ptc-1 (Protein patched homolog 1) in Caenorhabditis elegans [Q09614]

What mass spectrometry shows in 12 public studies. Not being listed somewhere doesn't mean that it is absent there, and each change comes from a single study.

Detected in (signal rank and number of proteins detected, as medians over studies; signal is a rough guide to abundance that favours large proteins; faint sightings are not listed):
gonad; #1300 of 2700 (1 study)
young adult; #1900 of 5400 (1 study)
whole animal; #2600 of 5500 (2 studies, 2100 to 3000)
whole organism; #2500 of 4100 (4 studies, 1800 to 3400)
whole body; #3300 of 5200 (3 studies, 2900 to 3700)

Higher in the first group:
whole adult Caenorhabditis elegans worms fed E. coli HT115 | adult day 12 vs adult day 2, both control RNAi | 1.5× (n=5)
1-day-old adult Caenorhabditis elegans wild-type worms | cisplatin (300 ug/ml, 6 h) vs untreated | 1.5× (n=4)

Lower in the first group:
whole L1 larvae of Caenorhabditis elegans (wild type N2) | UV-B (60 mJ/cm2, 6 h) vs mock treatment | 3.6× (n=5)
whole L1 larvae of Caenorhabditis elegans lin-52(n771) mutants | UV-B (60 mJ/cm2, 6 h) vs mock treatment | 3.6× (n=5)
whole adult Caenorhabditis elegans worms fed E. coli HT115 | tif-1A RNAi vs control RNAi at adult day 12 | 1.5× (n=5)
whole adult wild-type Caenorhabditis elegans worms | 15 °C vs 20 °C, both vehicle control (HCl) | 1.5× (n=4)